== Salmo salar Serine/threonine-protein phosphatase (PP2AB) ==

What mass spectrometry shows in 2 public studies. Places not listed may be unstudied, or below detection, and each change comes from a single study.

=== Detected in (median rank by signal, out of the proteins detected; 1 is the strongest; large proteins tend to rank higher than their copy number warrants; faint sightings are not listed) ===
pituitary gland | no. 130 of 9400 (1 study)
telencephalon | no. 130 of 9700 (1 study)
optic tectum | no. 140 of 9400 (1 study)
cerebellum | no. 140 of 9300 (1 study)
medulla oblongata | no. 160 of 9100 (1 study)
skin mucus | no. 420 of 860 (1 study)